**CCR2 (C-C chemokine receptor type 2) in Homo sapiens**

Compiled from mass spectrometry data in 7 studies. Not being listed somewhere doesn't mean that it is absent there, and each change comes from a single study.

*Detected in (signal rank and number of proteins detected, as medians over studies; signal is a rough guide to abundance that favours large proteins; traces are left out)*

- MV4-11 cells	no. 3700 of 7400 (3 studies, 2200 to 6200)
- peripheral blood mononuclear cells	no. 3600 of 6600 (1 study)

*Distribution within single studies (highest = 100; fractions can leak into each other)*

- TALL-104 cells 100, COG-LL-332h cells 74, MN-60 cells 14, A3 cells 14, down to HPB-ALL cells 9

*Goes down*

- stimulation (anti-CD3/CD28, IL-12, IL-18, 18 h) vs IL-2 only, in IL-2 expanded human MAIT cells isolated from blood and cultured: 1.7× (n=4)

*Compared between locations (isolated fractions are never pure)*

- membrane/organelle fraction vs cytosol, resting cells, in Homo sapiens CD4+ T cells: 2.5× higher (n=3)